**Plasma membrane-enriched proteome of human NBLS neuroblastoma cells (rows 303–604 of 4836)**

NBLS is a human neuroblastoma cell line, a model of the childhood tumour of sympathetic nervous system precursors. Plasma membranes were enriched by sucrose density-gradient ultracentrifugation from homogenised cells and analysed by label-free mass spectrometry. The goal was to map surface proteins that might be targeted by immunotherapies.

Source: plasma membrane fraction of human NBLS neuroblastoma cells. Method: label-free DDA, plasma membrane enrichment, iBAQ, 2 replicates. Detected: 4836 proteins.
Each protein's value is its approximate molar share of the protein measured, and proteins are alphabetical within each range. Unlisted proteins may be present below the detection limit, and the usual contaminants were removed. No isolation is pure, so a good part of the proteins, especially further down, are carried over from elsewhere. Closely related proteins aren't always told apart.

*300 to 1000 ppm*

| gene name | accession | protein | known location |
| --- | --- | --- | --- |
| ABCB1 | P08183 | ATP-dependent translocase ABCB1 | cell membrane and apical cell membrane |
| ABCC1 | P33527 | Multidrug resistance-associated protein 1 | cell membrane and basolateral cell membrane |
| ACE | P12821 | Angiotensin-converting enzyme | cell membrane and cytoplasm |
| ACP2 | P11117 | Lysosomal acid phosphatase | lysosome |
| ACSL3 | O95573 | Fatty acid CoA ligase Acsl3 | mitochondrion and peroxisome |
| ACTB | P60709 | Actin, cytoplasmic 1 | cytoplasm and cytoskeleton |
| ACTN4 | O43707 | Alpha-actinin-4 | nucleus and cytoplasm |
| ACTR2 | P61160 | Actin-related protein 2 | cytoplasm and cytoskeleton |
| ACTR3 | P61158 | Actin-related protein 3 | cytoplasm and cytoskeleton |
| ADAM10 | O14672 | Disintegrin and metalloproteinase domain-containing protein 10 | cell membrane and Golgi |
| ADD1 | P35611 | Alpha-adducin | cytoplasm and cytoskeleton |
| AHCY | P23526 | Adenosylhomocysteinase | cytoplasm and melanosome |
| AHNAK | Q09666 | Neuroblast differentiation-associated protein AHNAK | nucleus |
| AHSA1 | O95433 | Activator of 90 kDa heat shock protein ATPase homolog 1 | cytoplasm and cytosol |
| ALCAM | Q13740 | CD166 antigen | cell membrane and cell projection |
| ALDH3A2 | P51648 | Aldehyde dehydrogenase family 3 member A2 | microsome membrane and endoplasmic reticulum |
| ALDOC | P09972 | Fructose-bisphosphate aldolase C |  |
| ANO6 | Q4KMQ2 | Anoctamin-6 | cell membrane |
| ANP32E | Q9BTT0 | Acidic leucine-rich nuclear phosphoprotein 32 family member E | cytoplasm and nucleus |
| AP2B1 | P63010 | AP-2 complex subunit beta | cell membrane and membrane |
| APMAP | Q9HDC9 | Adipocyte plasma membrane-associated protein | membrane |
| ARF5 | P84085 | ADP-ribosylation factor 5 | Golgi and cytoplasm |
| ARPC3 | O15145 | Actin-related protein 2/3 complex subunit 3 | cytoplasm and cytoskeleton |
| ARPC4 | P59998 | Actin-related protein 2/3 complex subunit 4 | cytoplasm and cytoskeleton |
| ATP13A1 | Q9HD20 | Endoplasmic reticulum transmembrane helix translocase | endoplasmic reticulum |
| ATP5MG | O75964 | ATP synthase F(0) complex subunit g, mitochondrial | mitochondrion |
| ATP5PF | P18859 | ATP synthase peripheral stalk subunit F6, mitochondrial | mitochondrion |
| ATP5PO | P48047 | ATP synthase peripheral stalk subunit OSCP, mitochondrial | mitochondrion |
| ATP6V1H | Q9UI12 | V-type proton ATPase subunit H | cytoplasmic vesicle and clathrin-coated vesicle membrane |
| B2M | P61769 | Beta-2-microglobulin | secreted and cell surface |
| BANF1 | O75531 | Barrier-to-autointegration factor | nucleus and chromosome |
| CACNA2D2 | Q9NY47 | Voltage-dependent calcium channel subunit alpha-2/delta-2 | membrane |
| CACYBP | Q9HB71 | Calcyclin-binding protein | nucleus and cytoplasm |
| CADM1 | Q9BY67 | Cell adhesion molecule 1 | cell membrane and synapse |
| CAP1 | Q01518 | Adenylyl cyclase-associated protein 1 | cell membrane |
| CAPZA1 | P52907 | F-actin-capping protein subunit alpha-1 | cytoplasm and cytoskeleton |
| CAPZA2 | P47755 | F-actin-capping protein subunit alpha-2 |  |
| CAPZB | P47756 | F-actin-capping protein subunit beta | cytoplasm and cytoskeleton |
| CASK | O14936 | Peripheral plasma membrane protein CASK | nucleus and cytoplasm |
| CCNY | Q8ND76 | Cyclin-Y | cell membrane and nucleus |
| CCT3 | P49368 | T-complex protein 1 subunit gamma | cytoplasm |
| CCT4 | P50991 | T-complex protein 1 subunit delta | cytoplasm and melanosome |
| CCT7 | Q99832 | T-complex protein 1 subunit eta | cytoplasm |
| CD47 | Q08722 | Leukocyte surface antigen CD47 | cell membrane |
| CDC37 | Q16543 | Hsp90 co-chaperone Cdc37 | cytoplasm |
| CDC42SE2 | Q9NRR3 | CDC42 small effector protein 2 | cytoplasm and cytoskeleton |
| CDIPT | O14735 | CDP-diacylglycerol--inositol 3-phosphatidyltransferase | endoplasmic reticulum and cell membrane |
| CERS2 | Q96G23 | Ceramide synthase 2 | endoplasmic reticulum |
| CHP1 | Q99653 | Calcineurin B homologous protein 1 | nucleus and cytoplasm |
| CISD2 | Q8N5K1 | CDGSH iron-sulfur domain-containing protein 2 | endoplasmic reticulum and mitochondrion |
| CKAP4 | Q07065 | Cytoskeleton-associated protein 4 | endoplasmic reticulum and cell membrane |
| CKMT1A | P12532 | Creatine kinase U-type, mitochondrial | mitochondrion |
| CNIH1 | O95406 | Protein cornichon homolog 1 | endoplasmic reticulum and Golgi |
| CNTN1 | Q12860 | Contactin-1 | cell membrane |
| CORO1C | Q9ULV4 | Coronin-1C | cell membrane and cell projection |
| COX4I1 | P13073 | Cytochrome c oxidase subunit 4 isoform 1, mitochondrial | mitochondrion |
| COX5A | P20674 | Cytochrome c oxidase subunit 5A, mitochondrial | mitochondrion |
| COX7A2 | P14406 | Cytochrome c oxidase subunit 7A2, mitochondrial | mitochondrion |
| CPD | O75976 | Carboxypeptidase D | cell membrane |
| CPE | P16870 | Carboxypeptidase E | cytoplasmic vesicle and secretory vesicle |
| CRIP2 | P52943 | Cysteine-rich protein 2 |  |
| CTNND1 | O60716 | Catenin delta-1 | cell junction and adherens junction |
| CTSD | P07339 | Cathepsin D | lysosome and melanosome |
| CYB561 | P49447 | Transmembrane ascorbate-dependent reductase CYB561 | cytoplasmic vesicle and secretory vesicle |
| CYB5B | O43169 | Cytochrome b5 type B | mitochondrion |
| DAD1 | P61803 | Dolichyl-diphosphooligosaccharide--protein glycosyltransferase subunit DAD1 | endoplasmic reticulum |
| DDOST | P39656 | Dolichyl-diphosphooligosaccharide--protein glycosyltransferase 48 kDa subunit | endoplasmic reticulum |
| DHCR7 | Q9UBM7 | 7-dehydrocholesterol reductase | endoplasmic reticulum |
| DHRS7 | Q9Y394 | Dehydrogenase/reductase SDR family member 7 | endoplasmic reticulum |
| DLK1 | P80370 | Protein delta homolog 1 | membrane and cytoplasm |
| DNAJB11 | Q9UBS4 | DnaJ homolog subfamily B member 11 | endoplasmic reticulum |
| DNAJC13 | O75165 | DnaJ homolog subfamily C member 13 | early endosome and early endosome membrane |
| DPYSL3 | Q14195 | Dihydropyrimidinase-related protein 3 | cytoplasm and cell projection |
| DYNLL1 | P63167 | Dynein light chain 1, cytoplasmic | cytoplasm and cytoskeleton |
| EBP | Q15125 | 3-beta-hydroxysteroid-Delta(8),Delta(7)-isomerase | endoplasmic reticulum and nucleus |
| ECE1 | P42892 | Endothelin-converting enzyme 1 | cell membrane |
| EEF1B2 | P24534 | Elongation factor 1-beta |  |
| ELOC | Q15369 | Elongin-C | nucleus |
| ENO2 | P09104 | Gamma-enolase | cytoplasm and cell membrane |
| EPB41 | P11171 | Protein 4.1 | cytoplasm and cytoskeleton |
| ERO1A | Q96HE7 | ERO1-like protein alpha | endoplasmic reticulum and Golgi |
| ERP29 | P30040 | Endoplasmic reticulum resident protein 29 | endoplasmic reticulum and melanosome |
| ERP44 | Q9BS26 | Endoplasmic reticulum resident protein 44 | endoplasmic reticulum |
| EXTL2 | Q9UBQ6 | Exostosin-like 2 | endoplasmic reticulum and secreted |
| FABP5 | Q01469 | Fatty acid-binding protein 5 | cytoplasm and nucleus |
| FADS2 | O95864 | Acyl-CoA 6-desaturase | endoplasmic reticulum |
| FAF2 | Q96CS3 | FAS-associated factor 2 | cytoplasm and lipid droplet |
| FARP1 | Q9Y4F1 | FERM, ARHGEF and pleckstrin domain-containing protein 1 | cell membrane and synapse |
| FASN | P49327 | Fatty acid synthase | cytoplasm and melanosome |
| FIS1 | Q9Y3D6 | Mitochondrial fission 1 protein | mitochondrion and peroxisome |
| FSCN1 | Q16658 | Fascin | cytoplasm and cytosol |
| GALNT2 | Q10471 | Polypeptide N-acetylgalactosaminyltransferase 2 | Golgi and secreted |
| GBA1 | P04062 | Lysosomal acid glucosylceramidase | lysosome |
| GDAP1 | Q8TB36 | Ganglioside-induced differentiation-associated protein 1 | mitochondrion and cytoplasm |
| GDI1 | P31150 | Rab GDP dissociation inhibitor alpha | cytoplasm and Golgi |
| GFRA2 | O00451 | GDNF family receptor alpha-2 | cell membrane |
| GLB1 | P16278 | Beta-galactosidase | lysosome and cytoplasm |
| GLG1 | Q92896 | Golgi apparatus protein 1 | Golgi and cytoplasm |
| GNAI1 | P63096 | Guanine nucleotide-binding protein G(i) subunit alpha-1 | nucleus and cytoplasm |
| GNG11 | P61952 | Guanine nucleotide-binding protein G(I)/G(S)/G(O) subunit gamma-11 | cell membrane |
| GNS | P15586 | N-acetylglucosamine-6-sulfatase | lysosome |
| GOSR2 | O14653 | Golgi SNAP receptor complex member 2 | Golgi and endoplasmic reticulum |
| GPI | P06744 | Glucose-6-phosphate isomerase | cytoplasm and secreted |
| HDGF | P51858 | Hepatoma-derived growth factor | nucleus and cytoplasm |
| HMGB2 | P26583 | High mobility group protein B2 | nucleus and chromosome |
| HMGN2/HMGN3 | P05204 | Non-histone chromosomal protein HMG-17 | nucleus and cytoplasm |
| HNRNPA1 | P09651 | Heterogeneous nuclear ribonucleoprotein A1 | nucleus and cytoplasm |
| HNRNPA2B1 | P22626 | Heterogeneous nuclear ribonucleoproteins A2/B1 | nucleus and nucleoplasm |
| HNRNPD | Q14103 | Heterogeneous nuclear ribonucleoprotein D0 | nucleus and cytoplasm |
| HPCAL1 | P37235 | Hippocalcin-like protein 1 | membrane |
| HSD17B11 | Q8NBQ5 | Estradiol 17-beta-dehydrogenase 11 | endoplasmic reticulum and lipid droplet |
| HSD17B12 | Q53GQ0 | Very-long-chain 3-oxoacyl-CoA reductase | endoplasmic reticulum |
| HSPA1B/HSPA1A | P0DMV9 | Heat shock 70 kDa protein 1B | cytoplasm and cytoskeleton |
| HSPA6/HSPA7 | P17066 | Heat shock 70 kDa protein 6 |  |
| HSPE1 | P61604 | 10 kDa heat shock protein, mitochondrial | mitochondrion |
| HSPH1 | Q92598 | Heat shock protein 105 kDa | cytoplasm |
| HYOU1 | Q9Y4L1 | Hypoxia up-regulated protein 1 | endoplasmic reticulum |
| ICAM2 | P13598 | Intercellular adhesion molecule 2 | membrane and cell projection |
| IGFBP2 | P18065 | Insulin-like growth factor-binding protein 2 | secreted |
| IMMT | Q16891 | MICOS complex subunit MIC60 | mitochondrion |
| IQGAP1 | P46940 | Ras GTPase-activating-like protein IQGAP1 | cell membrane and nucleus |
| ITGA6 | P23229 | Integrin alpha-6 | cell membrane |
| ITGAV | P06756 | Integrin alpha-V | cell membrane and cell junction |
| KDELR2 | P33947 | ER lumen protein-retaining receptor 2 | endoplasmic reticulum and Golgi |
| KHDRBS1 | Q07666 | KH domain-containing, RNA-binding, signal transduction-associated protein 1 | nucleus and cytoplasm |
| KPNB1 | Q14974 | Importin subunit beta-1 | cytoplasm and nucleus |
| KRAS | P01116 | GTPase KRas | cell membrane and endomembrane system |
| KTN1 | Q86UP2 | Kinectin | endoplasmic reticulum |
| LGALS1 | P09382 | Galectin-1 | secreted and extracellular space |
| LIN7A | O14910 | Protein lin-7 homolog A | cell membrane and basolateral cell membrane |
| LRRC57 | Q8N9N7 | Leucine-rich repeat-containing protein 57 | membrane |
| LRRC59 | Q96AG4 | Leucine-rich repeat-containing protein 59 | microsome membrane and endoplasmic reticulum |
| LYPLA2 | O95372 | Acyl-protein thioesterase 2 | cytoplasm |
| MANF | P55145 | Mesencephalic astrocyte-derived neurotrophic factor | secreted and endoplasmic reticulum |
| MAOA | P21397 | Amine oxidase [flavin-containing] A | mitochondrion |
| MAP1B | P46821 | Microtubule-associated protein 1B | cytoplasm and cytoskeleton |
| MAP1LC3B/MAP1LC3B2 | Q9GZQ8 | Microtubule-associated protein 1 light chain 3 beta | cytoplasmic vesicle and autophagosome membrane |
| MCFD2 | Q8NI22 | Multiple coagulation factor deficiency protein 2 | endoplasmic reticulum and Golgi |
| MDH1 | P40925 | Malate dehydrogenase, cytoplasmic | cytoplasm and cytosol |
| MIF | P14174 | Macrophage migration inhibitory factor | secreted and cytoplasm |
| MLEC | Q14165 | Malectin | endoplasmic reticulum |
| MOGS | Q13724 | Mannosyl-oligosaccharide glucosidase | endoplasmic reticulum |
| MPZL1 | O95297 | Myelin protein zero-like protein 1 | membrane |
| MT-ATP6 | P00846 | ATP synthase F(0) complex subunit a | mitochondrion |
| MTCH2 | Q9Y6C9 | Mitochondrial carrier homolog 2 | mitochondrion |
| MXRA7 | P84157 | Matrix-remodeling-associated protein 7 | membrane |
| NAP1L1 | P55209 | Nucleosome assembly protein 1-like 1 | nucleus and melanosome |
| NAPA | P54920 | Alpha-soluble NSF attachment protein | cell membrane |
| NCL | P19338 | Nucleolin | nucleus and nucleolus |
| NDUFA5 | Q16718 | NADH dehydrogenase [ubiquinone] 1 alpha subcomplex subunit 5 | mitochondrion |
| NSF | P46459 | Vesicle-fusing ATPase | cytoplasm |
| NUCB2 | P80303 | Nucleobindin-2 | Golgi and membrane |
| OCC1 | Q8TAD7 | Overexpressed in colon carcinoma 1 protein |  |
| PAICS | P22234 | Bifunctional phosphoribosylaminoimidazole carboxylase/phosphoribosylaminoimidazole succinocarboxamide synthetase |  |
| PALM | O75781 | Paralemmin-1 | cell membrane and cell projection |
| PARK7 | Q99497 | Parkinson disease protein 7 | cell membrane and cytoplasm |
| PCBP1 | Q15365 | Poly(rC)-binding protein 1 | nucleus and cytoplasm |
| PCBP2 | Q15366 | Poly(rC)-binding protein 2 | nucleus and cytoplasm |
| PCYOX1 | Q9UHG3 | Prenylcysteine oxidase 1 | lysosome |
| PDIA4 | P13667 | Protein disulfide-isomerase A4 | endoplasmic reticulum and melanosome |
| PEBP1 | P30086 | Phosphatidylethanolamine-binding protein 1 | cytoplasm |
| PFKP | Q01813 | ATP-dependent 6-phosphofructokinase, platelet type | cytoplasm |
| PGD | P52209 | 6-phosphogluconate dehydrogenase, decarboxylating | cytoplasm |
| PGRMC1 | O00264 | Membrane-associated progesterone receptor component 1 | microsome membrane and smooth endoplasmic reticulum membrane |
| PGRMC2 | O15173 | Membrane-associated progesterone receptor component 2 | membrane and nucleus |
| PHGDH | O43175 | D-3-phosphoglycerate dehydrogenase |  |
| PI4K2A | Q9BTU6 | Phosphatidylinositol 4-kinase type 2-alpha | Golgi and membrane raft |
| PIP4P1 | Q86T03 | Type 1 phosphatidylinositol 4,5-bisphosphate 4-phosphatase | late endosome membrane and lysosome |
| PIP4P2 | Q8N4L2 | Type 2 phosphatidylinositol 4,5-bisphosphate 4-phosphatase | late endosome membrane and lysosome |
| PON2 | Q15165 | Serum paraoxonase/arylesterase 2 | membrane |
| PPA1 | Q15181 | Inorganic pyrophosphatase | cytoplasm |
| PPP2CA | P67775 | Serine/threonine-protein phosphatase 2A catalytic subunit alpha isoform | cytoplasm and nucleus |
| PRCP | P42785 | Lysosomal Pro-X carboxypeptidase | lysosome |
| PSMA5 | P28066 | Proteasome subunit alpha type-5 | cytoplasm and nucleus |
| PTBP1 | P26599 | Polypyrimidine tract-binding protein 1 | nucleus |
| PTGES3 | Q15185 | Prostaglandin E synthase 3 | cytoplasm |
| PTK7 | Q13308 | Inactive tyrosine-protein kinase 7 | membrane and cell junction |
| PTRH2 | Q9Y3E5 | Peptidyl-tRNA hydrolase 2, mitochondrial | mitochondrion |
| PTTG1IP | P53801 | Pituitary tumor-transforming gene 1 protein-interacting protein | membrane and cytoplasm |
| PVR | P15151 | Poliovirus receptor | cell membrane and secreted |
| RAB18 | Q9NP72 | Ras-related protein Rab-18 | endoplasmic reticulum and Golgi |
| RAB21 | Q9UL25 | Ras-related protein Rab-21 | endoplasmic reticulum and Golgi |
| RAB3A | P20336 | Ras-related protein Rab-3A | cytoplasm and cytosol |
| RAB3C | Q96E17 | Ras-related protein Rab-3C | cell membrane |
| RAB3D | O95716 | Ras-related protein Rab-3D | cell membrane |
| RACK1 | P63244 | Small ribosomal subunit protein RACK1 | cell membrane and cytoplasm |
| RAN | P62826 | GTP-binding nuclear protein Ran | nucleus and cytoplasm |
| RBP1 | P09455 | Retinol-binding protein 1 | cytoplasm and lipid droplet |
| RCN2 | Q14257 | Reticulocalbin-2 | endoplasmic reticulum |
| RDH11 | Q8TC12 | Retinol dehydrogenase 11 | endoplasmic reticulum |
| RELL1 | Q8IUW5 | RELT-like protein 1 | cell membrane |
| RET | P07949 | Proto-oncogene tyrosine-protein kinase receptor Ret | cell membrane and endosome membrane |
| RHOB | P62745 | Rho-related GTP-binding protein RhoB | late endosome membrane and cell membrane |
| ROR2 | Q01974 | Tyrosine-protein kinase transmembrane receptor ROR2 | cell membrane |
| RPL11 | P62913 | Large ribosomal subunit protein uL5 | nucleus and nucleolus |
| RPL14 | P50914 | Large ribosomal subunit protein eL14 | cytoplasm |
| RPL17 | P18621 | Large ribosomal subunit protein uL22 | cytoplasm |
| RPL21 | P46778 | Large ribosomal subunit protein eL21 | cytoplasm and cytosol |
| RPL24 | P83731 | Large ribosomal subunit protein eL24 | cytoplasm |
| RPL28 | P46779 | Large ribosomal subunit protein eL28 | cytoplasm |
| RPL34 | P49207 | Large ribosomal subunit protein eL34 | cytoplasm and cytosol |
| RPL35A | P18077 | Large ribosomal subunit protein eL33 | cytoplasm |
| RPL36A | P83881 | Large ribosomal subunit protein eL42 | cytoplasm |
| RPL9 | P32969 | Large ribosomal subunit protein uL6 | cytoplasm |
| RPS11 | P62280 | Small ribosomal subunit protein uS17 | cytoplasm and nucleus |
| RPS15 | P62841 | Small ribosomal subunit protein uS19 | cytoplasm |
| RPS18 | P62269 | Small ribosomal subunit protein uS13 | cytoplasm |
| RPS19 | P39019 | Small ribosomal subunit protein eS19 | cytoplasm and nucleus |
| RPS2 | P15880 | Small ribosomal subunit protein uS5 | cytoplasm and nucleus |
| RPS24 | P62847 | Small ribosomal subunit protein eS24 | cytoplasm and nucleus |
| RPS27 | P42677 | Small ribosomal subunit protein eS27 | cytoplasm and nucleus |
| RPS29 | P62273 | Small ribosomal subunit protein uS14 | cytoplasm and cytosol |
| RPS4X | P62701 | Small ribosomal subunit protein eS4, X isoform | cytoplasm and nucleus |
| RPS6 | P62753 | Small ribosomal subunit protein eS6 | cytoplasm and nucleus |
| RPS9 | P46781 | Small ribosomal subunit protein uS4 | cytoplasm and nucleus |
| RTN1 | Q16799 | Reticulon-1 | endoplasmic reticulum and Golgi |
| RTN3 | O95197 | Reticulon-3 | endoplasmic reticulum and Golgi |
| RUVBL1 | Q9Y265 | RuvB-like 1 | nucleus and nucleoplasm |
| SCAMP2 | O15127 | Secretory carrier-associated membrane protein 2 | Golgi and recycling endosome membrane |
| SCG5 | P05408 | Neuroendocrine protein 7B2 | secreted |
| SCRIB | Q14160 | Protein scribble homolog | cell membrane and cell junction |
| SDCBP | O00560 | Syntenin-1 | cell junction and focal adhesion |
| SDF4 | Q9BRK5 | 45 kDa calcium-binding protein | Golgi and cytoplasm |
| SEC11A | P67812 | Signal peptidase complex catalytic subunit SEC11A | endoplasmic reticulum |
| SEC61G | P60059 | Protein transport protein Sec61 subunit gamma | endoplasmic reticulum |
| SEPTIN6 | Q14141 | Septin-6 | cytoplasm and cytoskeleton |
| SEPTIN7 | Q16181 | Septin-7 | cytoplasm and chromosome |
| SERBP1 | Q8NC51 | SERPINE1 mRNA-binding protein 1 | cytoplasm and nucleus |
| SLC18A1 | P54219 | Chromaffin granule amine transporter | cytoplasmic vesicle and secretory vesicle membrane |
| SLC2A1 | P11166 | Solute carrier family 2, facilitated glucose transporter member 1 | cell membrane and melanosome |
| SLC35E1 | Q96K37 | Solute carrier family 35 member E1 | membrane |
| SLC35F6 | Q8N357 | Solute carrier family 35 member F6 | mitochondrion and lysosome |
| SLC38A2 | Q96QD8 | Sodium-coupled neutral amino acid symporter 2 | cell membrane |
| SLC39A14 | Q15043 | Metal cation symporter ZIP14 | cell membrane and apical cell membrane |
| SLC52A2 | Q9HAB3 | Solute carrier family 52, riboflavin transporter, member 2 | cell membrane |
| SLC7A1 | P30825 | High affinity cationic amino acid transporter 1 | cell membrane |
| SNAP23 | O00161 | Synaptosomal-associated protein 23 | cell membrane and synapse |
| SORD | Q00796 | Sorbitol dehydrogenase | mitochondrion and cell projection |
| SPCS2 | Q15005 | Signal peptidase complex subunit 2 | endoplasmic reticulum |
| SPCS3 | P61009 | Signal peptidase complex subunit 3 | endoplasmic reticulum |
| SPNS1 | Q9H2V7 | Protein spinster homolog 1 | lysosome and mitochondrion |
| SRP14 | P37108 | Signal recognition particle 14 kDa protein | cytoplasm |
| SRPRB | Q9Y5M8 | Signal recognition particle receptor subunit beta | endoplasmic reticulum |
| SSR3 | Q9UNL2 | Translocon-associated protein subunit gamma | endoplasmic reticulum |
| ST13/ST13P5/ST13P4 | P50502 | Hsc70-interacting protein | cytoplasm |
| STEAP3 | Q658P3 | Metalloreductase STEAP3 | endosome membrane |
| STIP1 | P31948 | Stress-induced-phosphoprotein 1 | cytoplasm and nucleus |
| STX10 | O60499 | Syntaxin-10 | Golgi |
| STX16 | O14662 | Syntaxin-16 | Golgi and cytoplasm |
| STX8 | Q9UNK0 | Syntaxin-8 | membrane |
| SV2A | Q7L0J3 | Synaptic vesicle glycoprotein 2A | presynapse and cytoplasmic vesicle |
| SYT1 | P21579 | Synaptotagmin-1 | cytoplasmic vesicle and secretory vesicle membrane |
| TCP1 | P17987 | T-complex protein 1 subunit alpha | cytoplasm and cytosol |
| TENM4 | Q6N022 | Teneurin-4 | cell membrane and cell projection |
| TFRC | P02786 | Transferrin receptor protein 1 | cell membrane and melanosome |
| TKT | P29401 | Transketolase |  |
| TMED1 | Q13445 | Transmembrane emp24 domain-containing protein 1 | cell membrane and endoplasmic reticulum |
| TMED4 | Q7Z7H5 | Transmembrane emp24 domain-containing protein 4 | endoplasmic reticulum |
| TMEM165 | Q9HC07 | Putative divalent cation/proton antiporter TMEM165 | Golgi |
| TMEM192 | Q8IY95 | Transmembrane protein 192 | lysosome and late endosome |
| TMEM205 | Q6UW68 | Transmembrane protein 205 | membrane |
| TMEM33 | P57088 | Transmembrane protein 33 | endoplasmic reticulum and melanosome |
| TMEM87A | Q8NBN3 | Transmembrane protein 87A | cell membrane and Golgi |
| TMEM9 | Q9P0T7 | Proton-transporting V-type ATPase complex assembly regulator TMEM9 | lysosome and late endosome membrane |
| TMEM97 | Q5BJF2 | Sigma intracellular receptor 2 | rough endoplasmic reticulum membrane and nucleus |
| TMOD1 | P28289 | Tropomodulin-1 | cytoplasm and cytoskeleton |
| TMSB10/TMSB4Y | P63313 | Thymosin beta-10 | cytoplasm and cytoskeleton |
| TMT1A | Q9H8H3 | Thiol S-methyltransferase TMT1A | lipid droplet and endoplasmic reticulum |
| TOMM22 | Q9NS69 | Mitochondrial import receptor subunit TOM22 homolog | mitochondrion |
| TPM3 | P06753 | Tropomyosin alpha-3 chain | cytoplasm and cytoskeleton |
| TPT1 | P13693 | Translationally-controlled tumor protein | cytoplasm |
| TSPAN13 | O95857 | Tetraspanin-13 | membrane |
| TSPAN18 | Q96SJ8 | Tetraspanin-18 | membrane |
| TSPAN3 | O60637 | Tetraspanin-3 | membrane |
| TTYH3 | Q9C0H2 | Protein tweety homolog 3 | cell membrane |
| TUBB3 | Q13509 | Tubulin beta-3 chain | cytoplasm and cytoskeleton |
| TUBB8 | Q3ZCM7 | Tubulin beta-8 chain | cytoplasm and cytoskeleton |
| TUFM | P49411 | Elongation factor Tu, mitochondrial | mitochondrion |
| TXN | P10599 | Thioredoxin | nucleus and cytoplasm |
| TXNDC12 | O95881 | Thioredoxin domain-containing protein 12 | endoplasmic reticulum |
| UBE2G2 | P60604 | Ubiquitin-conjugating enzyme E2 G2 | endoplasmic reticulum and lipid droplet |
| UBE2N | P61088 | Ubiquitin-conjugating enzyme E2 N | nucleus and cytoplasm |
| UGGT1 | Q9NYU2 | UDP-glucose:glycoprotein glucosyltransferase 1 | endoplasmic reticulum |
| UQCRC2 | P22695 | Cytochrome b-c1 complex subunit 2, mitochondrial | mitochondrion |
| UQCRFS1/UQCRFS1P1 | P47985 | Cytochrome b-c1 complex subunit Rieske, mitochondrial | mitochondrion |
| UQCRH/UQCRHL | P07919 | Cytochrome b-c1 complex subunit 6, mitochondrial | mitochondrion |
| VAMP2 | P63027 | Vesicle-associated membrane protein 2 | cytoplasmic vesicle and secretory vesicle |
| VAT1 | Q99536 | Synaptic vesicle membrane protein VAT-1 homolog | cytoplasm and mitochondrion |
| VDAC1 | P21796 | Non-selective voltage-gated ion channel VDAC1 | mitochondrion and cell membrane |
| VDAC2 | P45880 | Non-selective voltage-gated ion channel VDAC2 | mitochondrion and membrane |
| VTI1B | Q9UEU0 | Vesicle transport through interaction with t-SNAREs homolog 1B | early endosome membrane and late endosome membrane |
| XRCC5 | P13010 | X-ray repair cross-complementing protein 5 | nucleus and nucleolus |
| XRCC6 | P12956 | X-ray repair cross-complementing protein 6 | nucleus and chromosome |
| YBX1 | P67809 | Y-box-binding protein 1 | cytoplasm and nucleus |
| ZMPSTE24 | O75844 | CAAX prenyl protease 1 homolog | endoplasmic reticulum and nucleus |

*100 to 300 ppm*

| gene | protein id | protein name | known location |
| --- | --- | --- | --- |
| FLNA | P21333 | Filamin-A | cytoplasm and cell cortex |
| HNRNPH1 | P31943 | Heterogeneous nuclear ribonucleoprotein H | nucleus and nucleoplasm |
| PFDN5 | Q99471 | Prefoldin subunit 5 | nucleus and cytoplasm |
| ROMO1 | P60602 | Reactive oxygen species modulator 1 | mitochondrion |
| STARD3NL | O95772 | STARD3 N-terminal-like protein | late endosome membrane |
| TAGLN2 | P37802 | Transgelin-2 |  |
| WDFY1 | Q8IWB7 | WD repeat and FYVE domain-containing protein 1 | early endosome |